Title: Upstream binding transcription factor (UBTF), Sus scrofa

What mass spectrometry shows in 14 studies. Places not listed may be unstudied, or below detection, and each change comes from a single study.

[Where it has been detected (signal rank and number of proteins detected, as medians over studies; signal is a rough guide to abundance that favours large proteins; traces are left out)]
- granulosa cells: rank 710 of 3700 (2 studies, 620 to 810)
- pancreatic ductal organoids: rank 1800 of 8300 (1 study)
- peripheral blood mononuclear cells: rank 1200 of 2800 (1 study)
- anterior pituitary cells: rank 2000 of 6400 (1 study)
- endometrium: rank 1800 of 5100 (1 study)
- cecum: rank 1600 of 3500 (1 study)
- airway leukocytes: rank 1400 of 2400 (1 study)
- pancreas: rank 2300 of 6500 (2 studies)
- liver: rank 2200 of 5600 (1 study)
- lung: rank 2300 of 6100 (1 study)
- lung: rank 2100 of 4600 (1 study)
- duodenum: rank 2200 of 3500 (1 study)
- longissimus dorsi muscle: rank 3400 of 5100 (1 study)